## At1g27030 (2-oxoadipate dioxygenase/decarboxylase), Arabidopsis thaliana

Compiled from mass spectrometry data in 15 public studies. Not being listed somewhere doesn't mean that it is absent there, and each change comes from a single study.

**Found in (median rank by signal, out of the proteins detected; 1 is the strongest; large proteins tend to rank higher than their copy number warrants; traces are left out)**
- root — rank 1200 of 6600 (5 studies, 380 to 1500)
- seedling — rank 2400 of 5600 (6 studies, 1000 to 3100)
- seed — rank 4000 of 7800 (1 study)
- whole plant — rank 4400 of 7700 (2 studies, 2900 to 5800)

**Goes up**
- bpg2 mutant with heterozygous uS10c deletion vs wild type [3-day-old Arabidopsis thaliana seedlings]: 8.2x (n=3)
- nitrogen starvation vs control with nitrogen [Arabidopsis thaliana Col-0 plants]: 2.6x (n=4)
- carbon starvation vs control with carbon, in atg5 knockout [Arabidopsis thaliana plants]: 2.1x (n=4)
- nitrogen starvation vs control with nitrogen, in atg5 knockout [Arabidopsis thaliana plants]: 3.4x (n=4)
- nitrogen starvation vs control with nitrogen, in atg7 knockout [Arabidopsis thaliana plants]: 3x (n=4)
- nitrogen starvation vs control with nitrogen, in atg8 nine-gene mutant [Arabidopsis thaliana plants]: 2.2x (n=4)

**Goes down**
- pNHP1 line vs wild type [leaves of 28-day-old Arabidopsis thaliana plants]: quantified only in Wild type (n=3)
- 10 mM KNO3 vs 1 mM KNO3, in Col-0 wild type [roots of 11-day-old Arabidopsis thaliana seedlings]: 2.5x (n=4)
- 10 mM KNO3 vs 1 mM KNO3, in nlp7 mutant [roots of 11-day-old Arabidopsis thaliana seedlings]: 1.7x (n=4)
- 10 mM KNO3 vs 1 mM KNO3, in anac mutant [roots of 11-day-old Arabidopsis thaliana seedlings]: 2.4x (n=3)
- carbon starvation vs control with carbon, in atg7 knockout [Arabidopsis thaliana plants]: 1.8x (n=4)